Bacteroides thetaiotaomicron Beta-galactosidase (BT_0461) [Q8AAK3]

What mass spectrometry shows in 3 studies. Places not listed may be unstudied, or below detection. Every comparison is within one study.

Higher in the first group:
- Bacteroides thetaiotaomicron VPI-5482 cultures in minimal medium; egg-white protein vs yeast protein as sole carbon source: 4.4× (n=4)
- total membrane fraction of Bacteroides thetaiotaomicron VPI-5482 cultured anaerobically in rich medium; bamH deletion vs wild type: 1.6× (n=3)
- whole cells of Bacteroides thetaiotaomicron VPI-5482; rokA (glucokinase) deletion vs wild type: 19× (n=5)
- whole cells of Bacteroides thetaiotaomicron VPI-5482; rokA deletion in ppGpp0 background vs ppGpp0 alone: 31× (n=6)